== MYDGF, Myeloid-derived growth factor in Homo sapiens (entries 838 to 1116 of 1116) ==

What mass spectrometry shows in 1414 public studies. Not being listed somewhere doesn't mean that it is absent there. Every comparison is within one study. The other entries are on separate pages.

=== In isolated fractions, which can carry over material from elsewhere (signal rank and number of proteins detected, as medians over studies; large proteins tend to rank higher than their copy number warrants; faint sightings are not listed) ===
- A549 cells, early endosomes (Homo sapiens with Influenza A virus); rank 530 of 7400 (1 study)
- A549 cells, late endosomes (Homo sapiens with Influenza A virus); rank 530 of 7200 (1 study)
- PC-3 cells, membranes; rank 440 of 4600 (1 study)
- umbilical vein endothelial cells, mitochondria (Homo sapiens with Acinetobacter baumannii); rank 330 of 2600 (1 study)
- mesenchymal stromal cells, extracellular vesicles; rank 330 of 2200 (1 study)
- SUM159PT cells, lipid droplets; rank 180 of 620 (1 study)
- U2OS cells, mitochondria-enriched membranes; rank 480 of 3900 (1 study)
- adipocytes, culture medium; rank 310 of 1600 (1 study)
- dental pulp stem cells, culture medium; rank 380 of 2300 (1 study)
- liver, RIPA-soluble fraction; rank 380 of 2200 (1 study)
- MHCC97L cells, culture medium; rank 270 of 1100 (1 study)
- HEK293T cells, microsomes; rank 640 of 6400 (1 study)
- cancer-associated fibroblasts, culture medium; rank 520 of 4100 (1 study)
- liver, microsomes; rank 500 of 3800 (1 study)
- K562 cells, mitochondria; rank 460 of 3100 (1 study)
- SW480 cells, culture medium; rank 510 of 3700 (2 studies, 360 to 660)
- ASC52telo cells, extracellular vesicles; rank 520 of 3700 (1 study)
- HAP1 cells, mitochondria; rank 440 of 2700 (1 study)
- K562 cells, lysosomes; rank 540 of 3700 (1 study)
- COLO 205 cells, culture medium; rank 420 of 2200 (1 study)
- myotubes, culture medium; rank 450 of 2500 (1 study)
- HEK293T cells, mitochondria; rank 480 of 2800 (2 studies, 310 to 640)
- breast cancer cell lines, culture medium; rank 350 of 1500 (1 study)
- BxPC-3 cells, culture medium; rank 480 of 2600 (1 study)
- HCT116 cells, culture medium; rank 470 of 2400 (2 studies, 320 to 610)
- foreskin fibroblasts, cytoplasm; rank 760 of 5900 (1 study)
- adipocytes, mitochondria; rank 450 of 2000 (1 study)
- DOK cells, migrasomes; rank 490 of 2300 (1 study)
- MIA PaCa-2 cells, soluble fraction; rank 460 of 2000 (1 study)
- keratinocytes, culture medium; rank 420 of 1600 (1 study)
- BEAS-2B cells, cytoplasm; rank 650 of 3800 (1 study)
- N/TERT keratinocytes, cell surface; rank 580 of 2800 (1 study)
- HUVEC, culture medium; rank 620 of 3100 (1 study)
- hippocampus, lysis buffer extract; rank 730 of 4300 (1 study)
- HCT116 cells, membranes; rank 680 of 3800 (1 study)
- glioblastoma cells, culture medium; rank 540 of 2400 (1 study)
- fibroblasts, organelles (Homo sapiens with Murine respirovirus); rank 940 of 6700 (1 study)
- HEK293 cells, mitochondria; rank 870 of 5600 (4 studies, 500 to 1600)
- PC-3 cells, extracellular vesicles; rank 710 of 3600 (1 study)
- colorectal cancer cell lines, culture medium; rank 770 of 4100 (1 study)
- fibroblasts, organelles; rank 980 of 6700 (1 study)
- trophectoderm stem cells, nanovesicles; rank 550 of 2100 (1 study)
- U937 cells, culture medium; rank 560 of 2100 (1 study)
- ARPE-19 cells, late endosomes; rank 600 of 2400 (1 study)
- engineered vascular tissue, ECM-enriched extract (guanidine); rank 1100 of 7800 (1 study)
- ARPE-19 cells, early endosomes; rank 640 of 2600 (1 study)
- MIA PaCa-2 cells, culture medium; rank 640 of 2600 (2 studies, 530 to 760)
- ascites, extracellular vesicles; rank 690 of 2900 (1 study)
- HBEC34-KT cells, culture medium; rank 910 of 5000 (1 study)
- vascular smooth muscle cells, extracellular vesicles; rank 800 of 3900 (1 study)
- fibroblasts, mitochondria; rank 620 of 2300 (1 study)
- HCT116 cells, cytoplasm; rank 750 of 3200 (1 study)
- LS1034 cells, culture medium; rank 990 of 5700 (1 study)
- LoVo cells, culture medium; rank 610 of 2100 (1 study)
- HT-29 cells, culture medium; rank 640 of 2200 (1 study)
- spinal cord, synaptoneurosomes; rank 1000 of 5500 (1 study)
- iPSC-derived astrocytes, culture medium; rank 780 of 3100 (1 study)
- retina, lysis buffer extract; rank 940 of 4400 (1 study)
- PANC-1 cells, culture medium; rank 750 of 2800 (1 study)
- lung cancer cell lines, culture medium; rank 930 of 4100 (1 study)
- 16HBE14o- cells, microvesicles; rank 900 of 3800 (1 study)
- fibroblasts, nucleus; rank 1200 of 6600 (1 study)
- HEK293F cells, cytoplasm; rank 1100 of 5700 (1 study)
- virions (Zaire ebolavirus with Homo sapiens); rank 870 of 3300 (1 study)
- hippocampus, RIPA buffer extract; rank 980 of 4200 (1 study)
- metastatic melanoma tissue, extracellular vesicles; rank 1200 of 6000 (1 study)
- fibroblasts, nucleus (Homo sapiens with Murine respirovirus); rank 1300 of 6600 (1 study)
- HEK293 cells, nucleoplasm; rank 1000 of 4000 (1 study)
- liver, low-speed pellet; rank 990 of 3600 (1 study)
- SH-SY5Y cells, plasma membrane; rank 1200 of 4600 (1 study)
- NLF cells, plasma membrane; rank 1100 of 4300 (1 study)
- iPSC-derived astrocytes, extracellular vesicles (Homo sapiens with JC polyomavirus); rank 1000 of 3600 (1 study)
- HEK293 cells, cytosol; rank 1000 of 3500 (1 study)
- SK-N-BE(2)-C cells, plasma membrane; rank 1200 of 4900 (1 study)
- nasal epithelial cells, mucus; rank 1100 of 4000 (1 study)
- neuroblastoma xenograft, plasma membrane; rank 1200 of 4300 (1 study)
- Huh7 cells, cytoplasm; rank 1400 of 5700 (1 study)
- K562 cells, NP-40-soluble fraction; rank 1500 of 5400 (1 study)
- fibroblasts, cytosol (Homo sapiens with Murine respirovirus); rank 1700 of 5900 (1 study)
- fibroblasts, cytosol; rank 1700 of 6100 (1 study)

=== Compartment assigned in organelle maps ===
- endoplasmic reticulum; MRC-5 cells, fibroblasts, U2OS cells, liver, HEK293 cells, SGBS adipocytes, THP-1 cells, iNeurons, CFBE41o- cells, A549 cells

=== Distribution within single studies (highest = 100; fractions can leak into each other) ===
- central nervous system cancer cell lines 100, autonomic ganglia cancer cell lines 95, prostate cancer cell lines 93, bone cancer cell lines 81, down to haematopoietic and lymphoid cancer cell lines 43
- BT-549 cells 100, HCC1569 cells 88, HCC70 cells 61, SK-BR-3 cells 58, down to LCC2 cells 43
- MDA-MB-157 cells 100, HCC1419 cells 78, SUM149PT cells 71, HCC38 cells 69, down to T47D cells 57
- MDA-MB-231 cells 100, BT-549 cells 94, SUM185PE cells 83, HCC2157 cells 70, down to HCC1599 cells 46
- neural progenitor cells 100, cortical neurons 84, induced pluripotent stem cells 45
- foreskin fibroblasts 100, embryoid bodies 31, induced pluripotent stem cells 27
- RKO cells 100, HT-29 cells 48, induced pluripotent stem cells 30
- foreskin fibroblasts 100, embryoid bodies 30, embryonic stem cells 30
- foreskin fibroblasts 100, embryoid bodies 33, embryonic stem cells 30
- Caki-2 cells 100, ECRF24 cells 95, A-498 cells 57, Caki-1 cells 39, down to ACHN cells 33
- HL-60 cells 100, MM6 cells 56, Mono-Mac-6 cells 55, U-937 cells 50, down to RS4;11 cells 9
- RPMI-7951 cells 100, SK-MEL-3 cells 82, G-361 cells 80, SH-4 cells 65, down to SK-MEL-1 cells 43
- TALL-104 cells 100, ALL-PO cells 93, TANOUE cells 87, BE-13 cells 76, down to COG-LL-402h cells 38
- TT cells 100, SU.86.86 cells 27, KYSE-270 cells 21, COR-L24 cells 15
- foreskin fibroblasts 100, 2102Ep cells 37, embryonic stem cells 18
- iPSC-derived endothelial cells 100, HUVEC 92, induced pluripotent stem cells 22
- fractions of trophectoderm stem cells: whole 100, nanovesicles 56, extracellular vesicles 38
- SK-N-AS cells 100, CAL-33 cells 51, HEK293T cells 47, Jurkat cells 44
- RPE1 cells 100, U2OS cells 75, HCT116 cells 55, HEK293T cells 45
- Hep3B cells 100, PLC/PRF/5 cells 90, SNU-387 cells 69, Huh7 cells 51, down to PH5CH hepatocytes 20
- LPS141 cells 100, NCI-H1975 cells 80, SK-MEL-2 cells 73, SK-MEL-147 cells 62, down to Jurkat cells 39
- cancer-associated fibroblasts culture medium 100, colorectal cancer cell lines culture medium 77, lung cancer cell lines culture medium 64, pancreatic cancer cell lines culture medium 45
- Panc 10.05 cells 100, AsPC-1 cells 64, PANC-1 cells 61, MIA PaCa-2 cells 41, down to SW1990 cells 16
- Hep3B cells 100, PLC/PRF/5 cells 89, SNU-387 cells 69, Huh7 cells 51, down to PH5CH-LTm cells 18
- NCI-H1437 cells culture medium 100, NCI-H23 cells culture medium 71, NCI-H1975 cells culture medium 28
- GIN31 cells 100, astrocytes 39, GIN8 cells 32, GIN28 cells 29
- GIN31 cells membranes 100, GIN28 cells membranes 35, GIN8 cells membranes 23, astrocytes membranes 23
- pancreatic stellate cells 100, PANC-1 and stellate cell co-culture 14, PANC-1 cells 8
- pancreatic stellate cells 100, PANC-1 and stellate cell co-culture 28, PANC-1 cells 12
- SK-OV-3 cells 100, IGROV1 cells 93, ES-2 cells 80, A2780 cells 76, down to NIH:OVCAR-3 cells 46
- fractions of neural stem cells: cytosol 100, whole 97, nucleus 47
- NOMO-1 cells 100, MOLM-16 cells 78, K562 cells 37
- fractions of HEK293T cells: REEP5-positive ER membrane vesicles 100, microsomes 12, whole 6
- fractions of HEK293T cells: SEC61b-positive ER membrane vesicles 100, microsomes 17, whole 7
- fractions of MDA-MB-231 cells: motile vesicles 100, large extracellular vesicles 63, blebbisomes 53, small extracellular vesicles 5

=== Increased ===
- PeS-9 (4 µM, 48 h) vs DMSO vehicle, in human 22Rv1 prostate cancer cells: quantified only in PeS-9 48 h (n=3)
- 22Rv1 prostate cancer cells vs benign RWPE-1 cells, both in MEM, in human 22Rv1 prostate cancer cells vs human RWPE-1 benign prostate epithelial cells: 3.5-fold (n=3)
- cisplatin vs dimethylformamide vehicle, in human A549 lung carcinoma cells: 1.6-fold (n=5)
- doxycycline-induced EWSR1-FLI1 knockdown vs untreated, in human A673 Ewing sarcoma cells with doxycycline-inducible EWSR1-FLI1 shRNA: 1.5-fold (n=3)
- HSL siRNA knockdown vs control GFP siRNA, in conditioned medium of human adipocytes differentiated in culture from adipose-derived stem cells: 1.5-fold (n=8)
- Crohn's disease affected area vs control, in ascending colon biopsies from pediatric patients: 2-fold (n=32)
- ulcerative colitis affected area vs control, in ascending colon biopsies from pediatric patients: 2.4-fold (n=30)
- Crohn's disease affected area vs non-affected area, in ascending colon biopsies from pediatric patients: 2-fold (n=32)
- ulcerative colitis affected area vs non-affected area, in ascending colon biopsies from pediatric patients: 2.5-fold (n=9)
- EBV infection (14 days) vs uninfected, in primary B cells isolated from human peripheral blood and cultured: 1.6-fold (n=3)
- EBV infection (28 days) vs uninfected, in primary B cells isolated from human peripheral blood and cultured: 1.4-fold (n=3)
- 24 h after induction vs uninduced, both DMSO vehicle, in chromatin fraction of human BLaER1 cells: 1.7-fold (n=3)
- COVID-19 patients vs healthy controls, in high-abundance-protein-depleted serum from adult humans: 1.4-fold (n=7)
- SARS-CoV infection vs mock, both vehicle-treated, in primary normal human bronchial epithelial cells (NHBE) grown in culture: 1.8-fold (n=6)
- ancestral SARS-CoV-2 (7 days) vs not infected, in human Calu-3 lung adenocarcinoma cells: 1.3-fold (n=3)
- alpha variant SARS-CoV-2 (7 days) vs not infected, in human Calu-3 lung adenocarcinoma cells: 1.3-fold (n=3)
- 96 h after BCR stimulation vs before stimulation, in primary chronic lymphocytic leukemia B cells from peripheral blood of patients, cultured ex vivo: 1.5-fold (n=6)
- differentiated cells vs stem cells, in differentiated epithelial cells of human colon organoids grown in vitro vs stem cells of human colon organoids grown in vitro: 1.8-fold (n=3)
- L37AY40A mutant anastellin (30 µM, 24 h) vs untreated, in conditioned basal media from primary human coronary artery smooth muscle cells: 1.6-fold (n=3)
- cortical organoids (IDMA medium) vs undifferentiated iPSCs, in 10-week cortical organoids differentiated from human induced pluripotent stem cells vs human induced pluripotent stem cells (UCLiOO017-A-1 line): 2.6-fold (n=3)
- cortical organoids (BrainPhys medium) vs undifferentiated iPSCs, in 10-week cortical organoids differentiated from human induced pluripotent stem cells vs human induced pluripotent stem cells (UCLiOO017-A-1 line): 2.1-fold (n=3)
- Torin plus ATR inhibitor vs Torin alone, in cultured human cells (FamC set): 1.5-fold (n=4)
- Torin plus ATR inhibitor vs Torin alone, in cultured human cells (FamB set): 1.4-fold (n=4)
- STM METTL3 inhibitor vs DMSO, in secreted proteins in conditioned medium of cultured human cells: 1.4-fold (n=4)
- STM METTL3 inhibitor vs DMSO, in cultured human cells: 1.8-fold (n=4)
- Barrett's esophagus vs normal esophagus, in esophageal biopsies from humans: 4.3-fold (n=5)
- GTPBP8 knockout vs wild type, in mitochondria isolated from human HEK293 cells: 1.6-fold (n=3)
- MG132 vs DMSO in cysteine-free medium, in human HEK293T cells: 2.1-fold (n=4)
- MLN4924 vs DMSO in cysteine-free medium, in human HEK293T cells: 1.7-fold (n=4)
- 14 days on 2D polystyrene vs day 0, in CD34-positive hematopoietic stem cells from mobilized peripheral blood of healthy donors, expanded in vitro: 2.4-fold (n=4)
- 14 days on 3D PDMS scaffolds vs day 0, in CD34-positive hematopoietic stem cells from mobilized peripheral blood of healthy donors, expanded in vitro: 2.4-fold (n=4)
- day 12 of hepatogenic differentiation vs day 0 undifferentiated, in human induced pluripotent stem cells undergoing hepatogenic differentiation: 2.2-fold (n=4)
- day 12 of HC3X differentiation vs day 0 undifferentiated, in human induced pluripotent stem cells undergoing hepatogenic differentiation: 2.2-fold (n=4)
- day 20 of HC3X differentiation vs day 0 undifferentiated, in human induced pluripotent stem cells undergoing hepatogenic differentiation: 2-fold (n=4)
- HCMV infection (72 h) vs mock, in ZAP knockout cells, in human HFF-1 foreskin fibroblasts: 1.5-fold (n=4)
- narciclasine (24 h) vs DMSO, in human HMC3 microglial cells: 1.6-fold (n=3)
- Torin2 (24 h) vs DMSO, in human HMC3 microglial cells: 2.1-fold (n=3)
- ionizing radiation-induced senescence vs proliferating cells, in human hTERT RPE-1 retinal pigment epithelial cells: 1.7-fold (n=4)
- replicative senescent vs proliferative, in NP-40-insoluble fraction of human IMR90 lung fibroblasts: 2.1-fold (n=4)
- replicative senescent vs proliferative, both ATP-supplemented, in NP-40-insoluble fraction of human IMR90 lung fibroblasts: 1.8-fold (n=4)
- Inflachromene (5 days) vs untreated, in proliferative early-passage human IMR90 lung fibroblasts: 1.7-fold (n=3)
- day 2 vs day 0 of neuronal differentiation, in H9 human embryonic stem cells differentiating into induced neurons by NGN2 induction: 1.4-fold (n=2)
- day 6 vs day 0 of neuronal differentiation, in H9 human embryonic stem cells differentiating into induced neurons by NGN2 induction: 1.3-fold (n=2)
- day 8 vs day 0 of neuronal differentiation, in H9 human embryonic stem cells differentiating into induced neurons by NGN2 induction: 1.4-fold (n=2)
- day 10 vs day 0 of neuronal differentiation, in H9 human embryonic stem cells differentiating into induced neurons by NGN2 induction: 1.4-fold (n=2); this study has 2 more such comparisons
- ATG12 knockout vs wild type, in human H9 embryonic stem cell-derived induced neurons at day 20 of differentiation: 1.4-fold (n=4)
- iPSC-derived endothelial cells (day 21) vs undifferentiated iPSCs, in human iPSC-derived endothelial cells vs human induced pluripotent stem cells: 4.7-fold (n=3)
- passage 0 vs day 17 of differentiation, in human induced pluripotent stem cells differentiated into keratinocytes in culture: 1.5-fold (n=5)
- day 4 of differentiation vs day 0 iPSCs, in human Ff-I01 iPSCs differentiated into hepatocyte-like cells in 2D culture: 2.8-fold (n=2)
- day 7 of differentiation vs day 0 iPSCs, in human Ff-I01 iPSCs differentiated into hepatocyte-like cells in 2D culture: 4.9-fold (n=3)
- day 9 of differentiation vs day 0 iPSCs, in human Ff-I01 iPSCs differentiated into hepatocyte-like cells in 2D culture: 3.2-fold (n=3)
- day 11 of differentiation vs day 0 iPSCs, in human Ff-I01 iPSCs differentiated into hepatocyte-like cells in 2D culture: 3.2-fold (n=3); this study has 3 more such comparisons
- aortic valve stenosis vs mitral valve regurgitation, in left ventricular myocardial tissue of human adults: 2.3-fold (n=17)
- LNCaP prostate cancer cells vs benign RWPE-1 cells, both in MEM, in human LNCaP prostate cancer cells vs human RWPE-1 benign prostate epithelial cells: 3-fold (n=3)
- 10 nM R1881 vs ethanol vehicle, in human LNCaP cells grown in charcoal-stripped serum medium: 1.6-fold (n=3)
- compound T (48 h) vs DMSO, in human LNCaP cells: 1.6-fold (n=3)
- lung adenocarcinoma vs matched adjacent normal lung, in surgically resected lung tissue from lung adenocarcinoma patients: 1.6-fold (n=22)
- TGF-β1 (10 days) vs untreated, in human MCF10A cells: 1.9-fold (n=2)
- palbociclib (7 days) vs DMSO, in serum-containing medium, in human MDA-MB-231 breast cancer cells: 1.4-fold (n=2)
- palbociclib (7 days) vs DMSO, serum-free medium for the last 24 h, in human MDA-MB-231 breast cancer cells: 1.3-fold (n=3)
- formalin-fixed paraffin-embedded vs fresh frozen preservation, in WHO grade I meningioma tumour tissue from patients: 1.6-fold (n=8)
- E14 (1 µM, 18 h) vs DMSO, in human MM.1S multiple myeloma cells: 1.9-fold (n=4)
- interferon gamma (M1 polarisation) vs M-CSF-only control, in surface proteins of human monocyte-derived macrophages differentiated in culture from CD14+ blood monocytes: 1.8-fold (n=2)
- compound T (48 h) vs DMSO, in human NCI-H660 cells: 1.6-fold (n=3)
- neural progenitor cells vs pluripotent stem cells, in neural progenitor cells differentiated from human induced pluripotent stem cells vs human induced pluripotent stem cells: 2.2-fold (n=6)
- MEK inhibitor (72 h) vs DMSO, in human high-grade serous ovarian cancer cells: 1.6-fold (n=3)
- JWJ-01-306 (5 days) vs DMSO, in human pancreatic ductal adenocarcinoma cells: 1.8-fold (n=3)
- sotorasib plus JWJ-01-306 vs sotorasib alone (5 days), in human pancreatic ductal adenocarcinoma cells: 1.6-fold (n=3)
- day 59 duct-like organoids vs day 13 pancreatic progenitors, in pancreatic cells differentiated in vitro from human embryonic stem cell line HUES8: 1.9-fold (n=3)
- 5 uM brequinar (24 h) vs DMSO, in human PaTu-8988T pancreatic cancer cells: 1.4-fold (n=3)
- PC3 prostate cancer cells vs benign RWPE-1 cells, both in MEM, in human PC3 prostate cancer cells vs human RWPE-1 benign prostate epithelial cells: 5.8-fold (n=3)
- vemurafenib-resistant vs vemurafenib-sensitive parental cells, in human RKO colon carcinoma cells: 1.5-fold (n=7)
- FT671 vs DMSO, undifferentiated, in human SH-SY5Y neuroblastoma cells: 1.8-fold (n=3)
- retinoic acid in 10% FBS for 6 days vs undifferentiated, in human SH-SY5Y neuroblastoma cells: 1.8-fold (n=3)
- retinoic acid then retinoic acid plus TPA in 10% FBS for 6 days vs undifferentiated, in human SH-SY5Y neuroblastoma cells: 2.5-fold (n=3)
- retinoic acid then retinoic acid plus TPA in 3% FBS for 6 days vs undifferentiated, in human SH-SY5Y neuroblastoma cells: 2.2-fold (n=3)
- differentiation for 10 days vs undifferentiated, wild type, in human SH-SY5Y neuroblastoma cells: 1.6-fold (n=3)
- 10-fold excess cysteine vs complete medium (24 h), in human SKBR3 cells: 1.5-fold (n=3)
- FB23-2 (8 µM, 24 h) vs DMSO, in patient-derived SU-DIPGXIII diffuse midline glioma cells: 2.5-fold (n=3)
- postoperative leakage vs no leakage, day 1 after surgery, in postoperative abdominal drain fluid from patients after pancreatic surgery: 2-fold (n=14)
- oxaliplatin vs untreated, both with OGT knockdown, in human SW620 colorectal cancer cells: 5.3-fold (n=3)
- LPS (100 ng/ml, 24 h) vs untreated, in human THP-1 monocytic cells: 1.6-fold (n=3)
- Semliki Forest virus infection vs mock, in human THP-1 cells: 3.6-fold (n=4)
- MVA infection (12 h) vs mock-infected (12 h), in PMA-differentiated human THP-1 macrophages: 1.4-fold (n=2)
- MVA infection with cytosine arabinoside (12 h) vs mock-infected (12 h), in PMA-differentiated human THP-1 macrophages: 1.4-fold (n=2)
- IDN-6556 added to TNF plus Smac mimetic (7 h), in culture supernatant of human U937 cells: 2.9-fold (n=4)
- DON plus prostratin vs untreated, in human U937 promonocytic cells: 1.3-fold (n=3)
- CKD stage 5 vs healthy controls, in urine of adult people: 5.1-fold (n=6)
- CKD stage 5 vs CKD stage 1, in urine of adult people: 3.3-fold (n=9)
- recipients 4 weeks after transplantation vs donors before transplantation, in urine of people in living kidney transplantation: 11-fold (n=23)
- recipients 1 year after transplantation vs donors before transplantation, in urine of people in living kidney transplantation: 11-fold (n=4)
- 1 nM R1881 for 28 h vs DMSO, in human VCaP prostate cancer cells after 2 days in hormone-deprived medium: 1.7-fold (n=3)
- etoposide-resistant WERI-ETOR vs parental WERI-RB1, in human WERI-RB1 retinoblastoma cells: 2.1-fold (n=5)

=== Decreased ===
- term vs second trimester gestation, in extracellular vesicles isolated from human amniotic fluid: 3.9-fold (n=6)
- SARS-CoV-2 infection vs mock, in primary human brain astrocytes cultured from healthy cortical tissue: 1.4-fold (n=3)
- HIV-1 and SARS-CoV-2 co-infection vs mock, in primary human brain astrocytes cultured from healthy cortical tissue: 1.3-fold (n=3)
- 0.1% blood spike-in vs no blood, in cerebrospinal fluid from human donors: 1.9-fold (n=4)
- subarachnoid hemorrhage vs control, in cerebrospinal fluid from human patients: 1.4-fold (n=4)
- Torin vs DMSO, in cultured human cells (FamC set): 1.3-fold (n=4)
- neoplastic parenchyma vs histologically healthy acinar parenchyma, in microdissected parenchymal regions of pancreas from pancreatic ductal adenocarcinoma patients: 2.2-fold (n=9)
- UVA irradiation (24 h) vs unirradiated, in human HaCaT keratinocyte cell line: 1.5-fold (n=5)
- formalin fixation vs fresh-frozen, 120 min heat incubation, in human HEK293 cells: 6.1-fold (n=4)
- day 11 vs day 7 of culture, in human hematopoietic stem cells cultured ex vivo: 1.9-fold (n=4)
- HNF4A DNA-binding domain deletion vs wild type, at day 9, in hepatic progenitor cells (day 9 of differentiation) derived from human embryonic stem cells: 1.7-fold (n=4)
- 25 µM mitragynine (24 h) vs DMSO vehicle, in human HT-29 colorectal adenocarcinoma cells: 3-fold (n=5)
- 50 µM mitragynine (24 h) vs DMSO vehicle, in human HT-29 colorectal adenocarcinoma cells: 3.4-fold (n=5)
- differentiation time point 10 vs time point 1, in human iPSC-derived NGN2-induced glutamatergic neurons: 2.5-fold (n=2)
- iPSC 201B7 vs parental dermal fibroblasts, in human induced pluripotent stem cells 201B7 vs human dermal fibroblasts HDF1388 in culture: 7.7-fold (n=3)
- imatinib-resistant ImR vs parental K562, both drug-free, in human K562 chronic myeloid leukemia cells and their imatinib-resistant derivative ImR: 1.4-fold (n=4)
- differentiation day 2 (48 h) vs proliferating myoblasts (day -1), in immortalized human KM155C25 skeletal muscle satellite cells: 1.5-fold (n=3)
- differentiation day 3 (72 h) vs proliferating myoblasts (day -1), in immortalized human KM155C25 skeletal muscle satellite cells: 1.7-fold (n=3)
- differentiation day 4 (96 h) vs proliferating myoblasts (day -1), in immortalized human KM155C25 skeletal muscle satellite cells: 1.7-fold (n=3)
- cisplatin-resistant vs cisplatin-sensitive, in human MDA-MB-231 triple-negative breast cancer cells: 2.4-fold (n=3)
- CP-456773 (125 µg/mL, 24 h) vs untreated, in human MOLM-13 acute myeloid leukemia cells: 1.3-fold (n=3)
- day 10 vs day 1 of differentiation, without IGF1, in primary human myotubes differentiated in culture from skeletal muscle myoblasts in serum-free medium: 1.7-fold (n=4)
- day 10 vs day 1 of differentiation, with IGF1, in primary human myotubes differentiated in culture from skeletal muscle myoblasts in serum-free medium: 1.6-fold (n=4)
- acinar cell carcinoma vs normal, in formalin-fixed paraffin-embedded pancreas tissue from people: 1.6-fold (n=9)
- pancreatoblastoma vs normal, in formalin-fixed paraffin-embedded pancreas tissue from people: 2-fold (n=9)
- pancreatic ductal adenocarcinoma vs normal, in formalin-fixed paraffin-embedded pancreas tissue from people: 2.1-fold (n=9)
- enlarged cells vs contact-inhibited cells, both in palbociclib for 6 days, in human RPE1 cells arrested in G1 with palbociclib: 1.6-fold (n=3)
- 10 µM TBBPA vs DMSO (4 days), in in vitro differentiated human SGBS adipocytes: 2-fold (n=4)
- 10 µM TBBPA vs DMSO (8 days), in in vitro differentiated human SGBS adipocytes: 1.6-fold (n=4)
- 2 days after wounding vs 1 day after wounding, in full-thickness skin biopsies from leg wounds of healthy older adults: 1.4-fold (n=14)
- 7 days after wounding vs 1 day after wounding, in full-thickness skin biopsies from leg wounds of healthy older adults: 1.3-fold (n=14)
- PIK3R2 siRNA vs nonspecific siRNA, in human SKOV3 ovarian cancer cells: 1.5-fold (n=3)
- olaparib vs DMSO, both ARH3 knockout with 90 min H2O2, in chromatin fraction of human U2OS ARH3 knockout cells: 1.6-fold (n=4)

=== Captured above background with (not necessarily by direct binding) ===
- APEX-KCNK3 pull-down vs YFP or empty-vector control, in streptavidin pull-downs of biotinylated proteins from human cells expressing APEX constructs: quantified only in APEX-KCNK3 (n=3)
- EMC1-myc (Bpa variants) pull-down vs empty vector control, in anti-myc pull-downs from human HEK293T cells: 4.1-fold (n=4)
- HA-Ub-PA probe pull-down vs no-probe control, in anti-HA pull-downs from human SH-SY5Y neuroblastoma cell lysates: 2.4-fold (n=2)

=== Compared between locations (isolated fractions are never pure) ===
- embryonal carcinoma cells vs foreskin fibroblasts, in Homo sapiens: 2.4-fold lower (n=3)
- density fraction 4 (endo-lysosomal-enriched EVs) vs fraction 1 (plasma membrane-enriched EVs), in extracellular vesicles isolated by density gradient from postmortem brain tissue of individuals with Alzheimer's disease: 1.9-fold higher (n=8)
- density fraction 7 (mitochondria-enriched EVs) vs fraction 4 (endo-lysosomal-enriched EVs), in extracellular vesicles isolated by density gradient from postmortem brain tissue of individuals with Alzheimer's disease: 1.7-fold higher (n=8)
- cancer-associated fibroblasts vs cancer cell lines, in Homo sapiens: 3.4-fold higher (n=3)
- membrane/organelle fraction vs cytosol, resting cells, in Homo sapiens CD4+ T cells: 2.9-fold higher (n=3)
- nucleus vs cytoplasm in mock-infected cells, in Homo sapiens cultured cells: 6.1-fold lower (n=4)
- cultured fibroblasts vs cultured keratinocytes, in Homo sapiens: 4.8-fold higher (n=5)
- embryonic stem cells vs foreskin fibroblasts, in Homo sapiens: 5.1-fold lower (n=3)
- FOXJ1-positive vs FOXJ1-negative epithelium, in laser-microdissected epithelial cells from human fallopian tube lesions and high-grade serous carcinoma: 1.5-fold lower (n=25)
- fibroblasts vs embryonic stem cells, in Homo sapiens: 5.7-fold higher (n=3)
- fibroblasts vs iPSCs, in Homo sapiens: 3.7-fold higher (n=3)
- foreskin fibroblasts vs H9 embryonic stem cells, in Homo sapiens: 3.4-fold higher (n=3)
- foreskin fibroblasts vs HS980 embryonic stem cells, in Homo sapiens: 3.3-fold higher (n=3)
- plasma membrane vs crude membrane in hCMEC/D3 cells, in Homo sapiens hCMEC/D3 cells: 1.9-fold lower (n=3)
- immortalized HCMEC/D3 cells vs primary HBMVEC, in Homo sapiens: 1.6-fold lower (n=3)
- microsomes vs cell lysate, in human HEK293T cells expressing cleavable epitope-tagged SEC61b: 2.3-fold higher (n=3)
- HepG2 cells vs PH5CH hepatocytes, in Homo sapiens: 2.1-fold higher (n=3)
- HT-29 cells vs iPSCs, in Homo sapiens: 1.6-fold higher (n=3)
- Huh-7 Lunet hepatoma cells vs HEK293 cells, in Homo sapiens: 3.2-fold higher (n=4)
- HUVECs vs iPSCs, in Homo sapiens: 4.1-fold higher (n=3)
- 100,000 g pellet vs 10,000 g pellet, in extracellular vesicles from conditioned medium of human Jurkat cells: quantified only in 100K pellet (n=3)
- liver sinusoidal endothelial cells vs hepatocytes, in Homo sapiens: 3.3-fold lower (n=3)
- low-density vs normal-density neutrophils, both from G-CSF-treated donors, in Homo sapiens: 1.6-fold higher (n=6)
- MoVes vs small EVs, in extracellular vesicles from human MDA-MB-231 breast cancer cells: 21-fold higher (n=3)
- nucleus vs whole cell input, in human neural stem cells: 2-fold lower (n=4)
- nucleus vs cytosol, in human neural stem cells: 2.1-fold lower (n=4)
- islets vs exocrine tissue, non-pregnant, in Homo sapiens: 2.4-fold lower (n=6)
- PC3 vs 22RV1 cells, both vehicle controls in full medium, in Homo sapiens: 2.4-fold higher (n=2)
- RKO cells vs iPSCs, in Homo sapiens: 3.2-fold higher (n=3)
- small membrane-bound remnants vs cell lysate, in human SW480 colorectal cancer cells: quantified only in SW480 lysate (n=3)
- small membrane-bound remnants vs cell lysate, in human SW620 colorectal cancer cells: quantified only in SW620 lysate (n=3)
- extruded nanovesicles vs whole cell lysate, in Homo sapiens trophectoderm stem cells: 2-fold lower (n=5)
- extracellular vesicles vs whole cell lysate, in Homo sapiens trophectoderm stem cells: 2.5-fold lower (n=6)

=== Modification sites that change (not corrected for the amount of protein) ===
- K156 acetylation (Q969H8): HDAC3 knockout with catalytically inactive HDAC3 vs wild type, in human HAP1 cells: 1.5-fold lower (n=3)